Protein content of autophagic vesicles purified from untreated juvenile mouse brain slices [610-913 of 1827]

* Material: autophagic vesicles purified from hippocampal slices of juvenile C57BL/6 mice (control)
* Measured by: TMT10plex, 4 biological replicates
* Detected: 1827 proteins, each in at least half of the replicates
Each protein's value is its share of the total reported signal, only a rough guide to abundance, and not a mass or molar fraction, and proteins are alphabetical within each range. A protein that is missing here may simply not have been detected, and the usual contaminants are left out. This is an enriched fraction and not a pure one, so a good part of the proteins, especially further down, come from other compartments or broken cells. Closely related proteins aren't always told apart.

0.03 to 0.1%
Symbol,Protein name,Annotated in
2010300C02RIK,Protein 2010300C02Rik,
Aak1,AP2-associated protein kinase 1,cell membrane and membrane
Aars1,"Alanine--tRNA ligase, cytoplasmic",cytoplasm and nucleus
Acsbg1,Long-chain-fatty-acid--CoA ligase ACSBG1,cytoplasm and cytoplasmic vesicle
Adcy9,Adenylate cyclase type 9,cell membrane
Add3,Gamma-adducin,cytoplasm and cytoskeleton
AGAP3,"Arf-GAP with GTPase, ANK repeat and PH domain-containing protein 3",
Agpat5,1-acyl-sn-glycerol-3-phosphate acyltransferase epsilon,endoplasmic reticulum and nucleus
Ahcyl1,S-adenosylhomocysteine hydrolase-like protein 1,endoplasmic reticulum and cytoplasm
ALDH2,"Aldehyde dehydrogenase, mitochondrial",
Aldh6a1,"Methylmalonate-semialdehyde/malonate-semialdehyde dehydrogenase [acylating], mitochondrial",mitochondrion
Apmap,Adipocyte plasma membrane-associated protein,membrane
Apool,MICOS complex subunit Mic27,mitochondrion
App,Amyloid-beta precursor protein,cell membrane and membrane
Atp1b3,Sodium/potassium-transporting ATPase subunit beta-3,apical cell membrane and basolateral cell membrane
ATP5D,"ATP synthase subunit delta, mitochondrial",
Atp5f1e,"ATP synthase F(1) complex subunit epsilon, mitochondrial",mitochondrion
ATP6V0C,V-type proton ATPase proteolipid subunit,
Atp6v1a,V-type proton ATPase catalytic subunit A,cytoplasm and cytosol
BCAP29,B-cell receptor-associated protein 29,
Bcl2l13,Bcl-2-like protein 13,mitochondrion
BSG,Basigin,
CACNA1A,Voltage-dependent P/Q-type calcium channel subunit alpha-1A,
Cadm1,Cell adhesion molecule 1,cell membrane and synaptic cell membrane
CCDC136,Coiled-coil domain-containing protein 136,
Ccdc51,Mitochondrial potassium channel,mitochondrion
Cd200,OX-2 membrane glycoprotein,cell membrane
Cisd3,"CDGSH iron-sulfur domain-containing protein 3, mitochondrial",mitochondrion
CKAP5,Cytoskeleton-associated protein 5,
CLASP1,CLIP-associating protein 1,
Clptm1,Putative lipid scramblase CLPTM1,membrane
Clu,Clusterin,secreted and nucleus
COMTD1,Catechol O-methyltransferase domain-containing protein 1,
CRELD1,Cysteine-rich with EGF-like domain protein 1,
Cspg5,Chondroitin sulfate proteoglycan 5,cell membrane and synaptic cell membrane
Ctnnb1,Catenin beta-1,cytoplasm and nucleus
Cyp51a1,Lanosterol 14-alpha demethylase,endoplasmic reticulum and microsome membrane
D1Pas1,"DNA segment, Chr 1, Pasteur Institute 1",
D430041D05RIK,Protein D430041D05Rik,
Dagla,Diacylglycerol lipase-alpha,cell membrane and cell projection
Dlgap4,Disks large-associated protein 4,membrane
Eif4h,Eukaryotic translation initiation factor 4H,cytoplasm and perinuclear region
Faf2,FAS-associated factor 2,cytoplasm and lipid droplet
FASN,Fatty acid synthase,
Gad1,Glutamate decarboxylase 1,
Ggt7,Glutathione hydrolase 7,membrane
Gnai1,Guanine nucleotide-binding protein G(i) subunit alpha-1,nucleus and cytoplasm
Gnai2,Guanine nucleotide-binding protein G(i) subunit alpha-2,cytoplasm and cytoskeleton
GNB2,Guanine nucleotide-binding protein G(I)/G(S)/G(T) subunit beta-2,
Grin2a,"Glutamate receptor ionotropic, NMDA 2A",cell projection and dendritic spine
Grm1,Metabotropic glutamate receptor 1,cell membrane and postsynaptic cell membrane
GRM2,Metabotropic glutamate receptor 2,
Grm7,Metabotropic glutamate receptor 7,cell membrane
Hcn1,Potassium/sodium hyperpolarization-activated cyclic nucleotide-gated channel 1,cell membrane
HEPACAM,Hepatocyte cell adhesion molecule,
Hpca,Neuron-specific calcium-binding protein hippocalcin,cytoplasm and cytosol
Hspa2,Heat shock-related 70 kDa protein 2,cytoplasm and cytoskeleton
Hyou1,Hypoxia up-regulated protein 1,endoplasmic reticulum
Idh2,"Isocitrate dehydrogenase [NADP], mitochondrial",mitochondrion
IGSF8,Immunoglobulin superfamily member 8,
KCNMA1,Calcium-activated potassium channel subunit alpha-1,
Kctd16,BTB/POZ domain-containing protein KCTD16,presynaptic cell membrane and postsynaptic cell membrane
Ldhb,L-lactate dehydrogenase B chain,cytoplasm and mitochondrion
Letmd1,LETM1 domain-containing protein 1,mitochondrion and nucleus
Mdh1,"Malate dehydrogenase, cytoplasmic",cytoplasm and cytosol
Mpp2,MAGUK p55 subfamily member 2,cell projection and dendrite
Mrpl28,Large ribosomal subunit protein bL28m,mitochondrion
MRPL9,"39S ribosomal protein L9, mitochondrial",
Mrps15,Small ribosomal subunit protein uS15m,mitochondrion
Mrps30,Large ribosomal subunit protein mL65,mitochondrion
Mrps34,Small ribosomal subunit protein mS34,mitochondrion
MRPS35,"28S ribosomal protein S35, mitochondrial",
Mtdh,Protein LYRIC,endoplasmic reticulum and nucleus
Mtfp1,Mitochondrial fission process protein 1,mitochondrion
Mthfd1l,"Monofunctional C1-tetrahydrofolate synthase, mitochondrial",mitochondrion
Myl12b,Myosin regulatory light chain 12B,
Ndrg2,Protein NDRG2,cytoplasm and perinuclear region
Ndufs2,"NADH dehydrogenase [ubiquinone] iron-sulfur protein 2, mitochondrial",mitochondrion
NEFM,"Neurofilament 3, medium",
Nlgn2,Neuroligin-2,cell membrane and postsynaptic cell membrane
Olfm1,Noelin,secreted and synapse
Opa3,Optic atrophy 3 protein homolog,mitochondrion
OSBPL8,Oxysterol-binding protein,
PCCB,"Propionyl-CoA carboxylase beta chain, mitochondrial",
Pdia3,Protein disulfide-isomerase A3,endoplasmic reticulum and melanosome
Pdxp,Chronophin,cytoplasm and cytosol
Pfkl,"ATP-dependent 6-phosphofructokinase, liver type",cytoplasm
Pgam5,"Serine/threonine-protein phosphatase PGAM5, mitochondrial",mitochondrion
Plgrkt,Plasminogen receptor (KT),cell membrane
PRKAR2A,cAMP-dependent protein kinase type II-alpha regulatory subunit,
Prnp,Major prion protein,cell membrane and Golgi
PSMC3,26S protease regulatory subunit 6A,
Ptges2,Prostaglandin E synthase 2,Golgi and nucleus
Ptpra,Receptor-type tyrosine-protein phosphatase alpha,cell membrane and cell junction
Rab24,Ras-related protein Rab-24,cytoplasm and cytosol
Rab5a,Ras-related protein Rab-5A,cell membrane and early endosome membrane
RAB5B,"RAB5B, member RAS oncogene family",
Rap2b,Ras-related protein Rap-2b,recycling endosome membrane
Reep2,Receptor expression-enhancing protein 2,membrane
Rmnd1,Required for meiotic nuclear division protein 1 homolog,mitochondrion
Rpl18a,Large ribosomal subunit protein eL20,cytoplasm
Rpl27,Large ribosomal subunit protein eL27,cytoplasm and cytosol
Rpl27a,Large ribosomal subunit protein uL15,cytoplasm
Rpl30,Large ribosomal subunit protein eL30,cytoplasm
Rpl35,Large ribosomal subunit protein uL29,cytoplasm
Rpl35a,Large ribosomal subunit protein eL33,cytoplasm
RPL36,60S ribosomal protein L36,
Rps10,Small ribosomal subunit protein eS10,cytoplasm and nucleus
Rps13,Small ribosomal subunit protein uS15,cytoplasm and nucleus
RPS15A,40S ribosomal protein S15a,
Rps17,Small ribosomal subunit protein eS17,cytoplasm and nucleus
Rps23,Small ribosomal subunit protein uS12,cytoplasm and cytosol
Rps25,Small ribosomal subunit protein eS25,cytoplasm
Rps8,Small ribosomal subunit protein eS8,cytoplasm and membrane
Rras2,Ras-related protein R-Ras2,cell membrane and Golgi
Scarb2,Lysosome membrane protein 2,lysosome
SCN2B,Sodium channel beta2 subunit,
Sco1,"Protein SCO1 homolog, mitochondrial",mitochondrion
Sez6l2,Seizure 6-like protein 2,cell membrane and endoplasmic reticulum
Shank1,SH3 and multiple ankyrin repeat domains protein 1,cytoplasm and synapse
SHANK2,SH3 and multiple ankyrin repeat domains protein 2,
SHANK3,SH3 and multiple ankyrin repeat domains protein 3,
SLC17A6,"Solute carrier family 17 (Sodium-dependent inorganic phosphate cotransporter), member 6, isoform CRA_a",
Slc24a2,Sodium/potassium/calcium exchanger 2,cell membrane
Slirp,"SRA stem-loop-interacting RNA-binding protein, mitochondrial",mitochondrion and nucleus
SORBS2,Sorbin and SH3 domain-containing protein 2,
SRGAP3,SLIT-ROBO Rho GTPase-activating protein 3,
Stxbp5l,Syntaxin-binding protein 5-like,cytoplasm and cell membrane
Supv3l1,"ATP-dependent RNA helicase SUPV3L1, mitochondrial",nucleus and mitochondrion
Syne1,Nesprin-1,nucleus and cytoplasm
Syt7,Synaptotagmin-7,cell membrane and presynaptic cell membrane
TDRKH,Tudor and KH domain-containing protein,
Timm23,Mitochondrial import inner membrane translocase subunit TIM23,
Tmed10,Transmembrane emp24 domain-containing protein 10,endoplasmic reticulum and Golgi
TMED2,Transmembrane emp24 domain trafficking protein 2,
Tmx4,Thioredoxin domain containing 13,
Ube2o,(E3-independent) E2 ubiquitin-conjugating enzyme UBE2O,cytoplasm and nucleus
Wdr7,WD repeat-containing protein 7,
YWHAG,14-3-3 protein gamma,
YWHAQ,14-3-3 protein theta,
Zc2hc1a,Zinc finger C2HC domain-containing protein 1A,

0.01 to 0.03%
Gene name,Description,Annotated in
Abhd6,Monoacylglycerol lipase ABHD6,late endosome membrane and lysosome
ACADL,"Long-chain-specific acyl-CoA dehydrogenase, mitochondrial",
ADGRL3,Adhesion G protein-coupled receptor L3,
Ak3,"GTP:AMP phosphotransferase AK3, mitochondrial",mitochondrion
Akap7,A-kinase anchor protein 7 isoform alpha,lateral cell membrane
Aldh1b1,"Aldehyde dehydrogenase X, mitochondrial",mitochondrion
Aldoc,Fructose-bisphosphate aldolase C,
Ap3b2,AP-3 complex subunit beta-2,cytoplasmic vesicle and clathrin-coated vesicle membrane
ARL8A,ADP-ribosylation factor-like protein 8A,
ARL8B,ADP-ribosylation factor-like protein 8B,
Armc1,Armadillo repeat-containing protein 1,cytoplasm and mitochondrion
Asic1,Acid-sensing ion channel 1,cell membrane and postsynaptic cell membrane
Astn1,Astrotactin-1,cell membrane and perikaryon
Atl2,Atlastin-2,endoplasmic reticulum
ATP6AP1,"ATPase, H+ transporting, lysosomal accessory protein",
BRSK1,Serine/threonine-protein kinase BRSK1,
C2cd2l,Phospholipid transfer protein C2CD2L,endoplasmic reticulum and cell membrane
Cacng3,Voltage-dependent calcium channel gamma-3 subunit,membrane
Cadm4,Cell adhesion molecule 4,membrane
Ccny,Cyclin-Y,cell membrane
CHMP6,Charged multivesicular body protein 6,
CLCN6,Chloride channel protein,
Clec2l,C-type lectin domain family 2 member L,membrane
Cntn2,Contactin-2,cell membrane
Cox6b1,Cytochrome c oxidase subunit 6B1,mitochondrion
COX7A2L,"Cytochrome c oxidase subunit 7A-related protein, mitochondrial",
Cox7b,"Cytochrome c oxidase subunit 7B, mitochondrial",mitochondrion
Cplx2,Complexin-2,cytoplasm and cytosol
CTNND2,Catenin delta-2,
Cycs,"Cytochrome c, somatic",mitochondrion
DGKE,Diacylglycerol kinase epsilon,
Dhrs7b,Dehydrogenase/reductase SDR family member 7B,endoplasmic reticulum
DLG1,Disks large homolog 1,
DLGAP2,Disks large-associated protein 2,
DNAJC19,Mitochondrial import inner membrane translocase subunit TIM14,
DNM2,Dynamin-2,
E9PYL9,Protein Gm10036,
E9QAZ2,Ribosomal protein L15,
ECHS1,"Enoyl-CoA hydratase, mitochondrial",
Efr3b,Protein EFR3 homolog B,cell membrane and cytoplasm
Eif4b,Eukaryotic translation initiation factor 4B,
ELMOD1,ELMO domain-containing protein 1,
EMC7,ER membrane protein complex subunit 7,
Endod1,Endonuclease domain-containing 1 protein,secreted
Entpd2,Ectonucleoside triphosphate diphosphohydrolase 2,cell membrane
EPHX1,Epoxide hydrolase 1,
ERGIC1,1200007D18Rik protein,
Etfa,"Electron transfer flavoprotein subunit alpha, mitochondrial",mitochondrion
F6QL70,Protein Gm17669,
FBXO41,F-box only protein 41,
Fsd1,Fibronectin type III and SPRY domain-containing protein 1,cytoplasm and cytoskeleton
FUS,RNA-binding protein FUS,
Gde1,Glycerophosphodiester phosphodiesterase 1,cell membrane and cytoplasmic vesicle membrane
Gfm1,"Elongation factor G, mitochondrial",mitochondrion
Ghitm,Growth hormone-inducible transmembrane protein,mitochondrion
GIT1,ARF GTPase-activating protein GIT1,
GLG1,Golgi apparatus protein 1,
Gna11,Guanine nucleotide-binding protein subunit alpha-11,cell membrane and cytoplasm
Gna13,Guanine nucleotide-binding protein subunit alpha-13,membrane and melanosome
GNG7,Guanine nucleotide-binding protein subunit gamma,
GPX4,"Phospholipid hydroperoxide glutathione peroxidase, mitochondrial",
Hnrnpu,Heterogeneous nuclear ribonucleoprotein U,nucleus and chromosome
HSD17B10,3-hydroxyacyl-CoA dehydrogenase type-2,
HSPE1,"10 kDa heat shock protein, mitochondrial",
Igsf21,Immunoglobulin superfamily member 21,postsynaptic cell membrane
Ina,Alpha-internexin,
Inpp5a,Inositol polyphosphate-5-phosphatase A,cell membrane and cell projection
Kcnd2,A-type voltage-gated potassium channel KCND2,cell membrane and cell projection
KCNQ2,Potassium voltage-gated channel subfamily KQT member 2,
Kif5b,Kinesin-1 heavy chain,cytoplasm and cytoskeleton
KLC2,Kinesin light chain 2,
LACTB,"Lactamase, beta",
LINGO1,Leucine-rich repeat and immunoglobulin-like domain-containing nogo receptor-interacting protein 1,
LRRC7,Leucine-rich repeat-containing protein 7,
Maip1,"m-AAA protease-interacting protein 1, mitochondrial",mitochondrion
Mfn1,Mitofusin-1,mitochondrion
MLC1,Membrane protein MLC1,
Mpst,3-mercaptopyruvate sulfurtransferase,cytoplasm and mitochondrion
Mrpl12,Large ribosomal subunit protein bL12m,mitochondrion
Mrpl15,Large ribosomal subunit protein uL15m,mitochondrion
Mrpl16,Large ribosomal subunit protein uL16m,mitochondrion
Mrpl17,Large ribosomal subunit protein bL17m,mitochondrion
MRPL30,"39S ribosomal protein L30, mitochondrial",
Mrpl55,Large ribosomal subunit protein mL55,mitochondrion
Mrpl57,Large ribosomal subunit protein mL63,mitochondrion
Mrpl58,Large ribosomal subunit protein mL62,mitochondrion
MRPS23,"28S ribosomal protein S23, mitochondrial",
Mrps6,Small ribosomal subunit protein bS6m,mitochondrion
Mtif2,"Translation initiation factor IF-2, mitochondrial",mitochondrion
Mtnd1,NADH-ubiquinone oxidoreductase chain 1,mitochondrion
Ncdn,Neurochondrin,cytoplasm and cytosol
NCLN,Nicalin,
Ndufa2,NADH dehydrogenase [ubiquinone] 1 alpha subcomplex subunit 2,mitochondrion
NDUFAB1,Acyl carrier protein,
NDUFS5,NADH dehydrogenase [ubiquinone] iron-sulfur protein 5,
Nectin1,Nectin-1,cell membrane and cell junction
Nfs1,Cysteine desulfurase,mitochondrion
Nlrx1,NLR family member X1,mitochondrion
Nme3,Nucleoside diphosphate kinase 3,mitochondrion and cytoplasm
Nomo1,BOS complex subunit NOMO1,endoplasmic reticulum
NPTXR,Neuronal pentraxin receptor,
Ola1,Obg-like ATPase 1,cytoplasm and nucleus
Oxa1l,Mitochondrial inner membrane protein OXA1L,mitochondrion
Pa2g4,Proliferation-associated protein 2G4,cytoplasm and nucleus
PACSIN1,Protein kinase C and casein kinase substrate in neurons protein 1,
Pgrmc2,Membrane-associated progesterone receptor component 2,membrane and nucleus
PITPNM2,Membrane-associated phosphatidylinositol transfer protein 2,
Pld3,5'-3' exonuclease PLD3,endoplasmic reticulum and lysosome
Ppp1r9b,Neurabin-2,cytoplasm and cytoskeleton
PRICKLE2,Prickle-like 2 (Drosophila),
PRODH,"Proline dehydrogenase 1, mitochondrial",
Psmc2,26S proteasome regulatory subunit 7,cytoplasm
Psmc6,26S proteasome regulatory subunit 10B,cytoplasm and nucleus
Ptcd3,Small ribosomal subunit protein mS39,mitochondrion
Q91WE4,UPF0729 protein C18orf32 homolog,endoplasmic reticulum and lipid droplet
Rab21,Ras-related protein Rab-21,endoplasmic reticulum and Golgi
RAB39B,"RAB39B, member RAS oncogene family",
Rab6a,Ras-related protein Rab-6A,Golgi and cytoplasmic vesicle
Ran,GTP-binding nuclear protein Ran,nucleus and cytoplasm
RAPGEF2,Rap guanine nucleotide exchange factor 2,
Rapgef4,Rap guanine nucleotide exchange factor 4,cytoplasm and membrane
Rgs7bp,Regulator of G-protein signaling 7-binding protein,nucleus and cytoplasm
Rpl32,Large ribosomal subunit protein eL32,cytoplasm
RPL38,60S ribosomal protein L38,
RPL9,Protein Rpl9-ps6,
Rps24,Small ribosomal subunit protein eS24,cytoplasm and nucleus
Rps5,Small ribosomal subunit protein uS7,cytoplasm and nucleus
Sec61b,Protein transport protein Sec61 subunit beta,endoplasmic reticulum
Septin3,Neuronal-specific septin-3,cytoplasm and cytoskeleton
Septin5,Septin-5,cytoplasm and cytoskeleton
SERBP1,Plasminogen activator inhibitor 1 RNA-binding protein,
SH3GL2,Endophilin-A1,
SLC12A2,Solute carrier family 12 member 2,
Slc14a1,Urea transporter 1,cell membrane and basolateral cell membrane
Slc25a19,Mitochondrial thiamine pyrophosphate carrier,mitochondrion
Slc25a24,Mitochondrial adenyl nucleotide antiporter SLC25A24,mitochondrion
Slc25a42,Mitochondrial coenzyme A transporter SLC25A42,mitochondrion
SLC27A1,Long-chain fatty acid transport protein 1,
Slc2a1,"Solute carrier family 2, facilitated glucose transporter member 1",cell membrane and photoreceptor inner segment
SLC38A3,Sodium-coupled neutral amino acid transporter 3,
Slc39a10,Zinc transporter ZIP10,cell membrane and apical cell membrane
Slc7a14,Solute carrier family 7 member 14,lysosome
Slk,STE20-like serine/threonine-protein kinase,cytoplasm
Smim12,Small integral membrane protein 12,membrane
SNAP91,Clathrin coat assembly protein AP180,
Ssr1,Translocon-associated protein subunit alpha,endoplasmic reticulum
STXBP5,Syntaxin-binding protein 5,
SURF1,SURF1-like protein,
Syngr3,Synaptogyrin-3,cytoplasmic vesicle and secretory vesicle
Synpr,Synaptoporin,cytoplasmic vesicle and secretory vesicle
SYT12,Synaptotagmin XII,
TAMM41,"Phosphatidate cytidylyltransferase, mitochondrial",
Tceal3,Transcription elongation factor A protein-like 3,
TMEM11,"Transmembrane protein 11, mitochondrial",
Tomm20,Mitochondrial import receptor subunit TOM20 homolog,
Tomm40l,Mitochondrial import receptor subunit TOM40B,mitochondrion
Trio,Triple functional domain protein,cytoplasm and cell projection
UNC13A,Protein unc-13 homolog A,
VAMP1,Vesicle-associated membrane protein 1,
Vsnl1,Visinin-like protein 1,
WASL,Neural Wiskott-Aldrich syndrome protein,
Ykt6,Synaptobrevin homolog YKT6,cytoplasm and cytosol
ZMPSTE24,CAAX prenyl protease 1 homolog,